**Negative-mode metabolite changes in P. falciparum-infected red blood cells after 6 h of arterolane (OZ277)**

Ring-stage P. falciparum 3D7 in human red blood cells was treated for 6 hours with 1 µM arterolane (OZ277) or DMSO, and whole-cell extracts were profiled for anionic metabolites. Arterolane is a synthetic peroxide antimalarial thought to act after activation by haem iron released as the parasite breaks down host haemoglobin.

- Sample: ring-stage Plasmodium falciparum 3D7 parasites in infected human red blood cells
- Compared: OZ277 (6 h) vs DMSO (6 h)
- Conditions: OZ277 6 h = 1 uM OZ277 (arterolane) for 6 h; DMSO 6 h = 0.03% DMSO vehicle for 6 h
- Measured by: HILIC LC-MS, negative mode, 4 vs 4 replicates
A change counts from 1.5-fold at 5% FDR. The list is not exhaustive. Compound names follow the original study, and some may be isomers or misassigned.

Of 228 compounds compared, none was higher and 1 lower in “OZ277 6 h” than in “DMSO 6 h”.

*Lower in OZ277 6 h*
- Aspartylproline: 5.2×, 4/4 agree

Aspartylproline is clearly lower, a dipeptide likely released during haemoglobin digestion. In untreated cultures this peptide rises as the parasite matures, while peroxide-treated cultures do not show that rise. Its sequence was assigned from mass, so isomers such as Pro-Asp cannot be excluded.